PF3D7_1002400.1 (Transformer-2 protein homolog beta, putative), Plasmodium falciparum

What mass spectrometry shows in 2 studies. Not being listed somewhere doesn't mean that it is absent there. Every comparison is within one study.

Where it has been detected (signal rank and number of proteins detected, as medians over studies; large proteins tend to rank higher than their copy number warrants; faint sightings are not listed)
* gametocytes | no. 210 of 4300 (1 study)
* asexual blood stage (Plasmodium falciparum with Homo sapiens) | no. 440 of 5900 (1 study)
* cultured cells | no. 430 of 4100 (1 study)

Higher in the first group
* GID1 knockout vs wild type — Plasmodium falciparum parasites in cultured human red blood cells, whole cell lysate — 2.3x (n=5)
* GID2 knockout vs wild type — Plasmodium falciparum parasites in cultured human red blood cells, whole cell lysate — 2x (n=5)